== LOC100791446 NAC-A/B domain-containing protein in Glycine max ==

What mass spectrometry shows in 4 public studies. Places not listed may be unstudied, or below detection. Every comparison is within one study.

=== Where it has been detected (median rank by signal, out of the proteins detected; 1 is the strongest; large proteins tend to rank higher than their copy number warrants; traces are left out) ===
  seed  rank 1100 of 3500 (1 study)
  leaf  rank 1600 of 7200 (1 study)
  radicle  rank 2100 of 3100 (1 study)
  root  rank 3500 of 5500 (1 study)